== BP0924, Transcriptional regulator, Bordetella pertussis ==

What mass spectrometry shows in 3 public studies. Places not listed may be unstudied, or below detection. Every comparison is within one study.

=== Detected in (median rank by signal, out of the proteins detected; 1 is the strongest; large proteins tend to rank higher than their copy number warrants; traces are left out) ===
cultured cells | no. 710 of 1900 (2 studies, 660 to 760)

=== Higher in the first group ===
hfq deletion vs wild type, both in iron-depleted medium [Bordetella pertussis Tohama I cultured in Steiner-Scholte medium]: 1.6-fold (n=4)
iron-depleted vs iron-replete medium, wild type [Bordetella pertussis Tohama I cultured in Steiner-Scholte medium]: 3.2-fold (n=4)
iron-depleted vs iron-replete medium, hfq mutant [Bordetella pertussis Tohama I cultured in Steiner-Scholte medium]: 4.8-fold (n=4)